Elongin-A (ELOA), Felis catus

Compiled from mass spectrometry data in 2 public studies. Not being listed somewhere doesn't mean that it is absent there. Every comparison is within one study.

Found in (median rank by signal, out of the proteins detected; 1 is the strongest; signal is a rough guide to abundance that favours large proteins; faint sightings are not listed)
- skeletal muscle	rank 1000 of 2100 (1 study)
- renal cortex	rank 1200 of 2600 (1 study)
- renal medulla	rank 1500 of 2400 (1 study)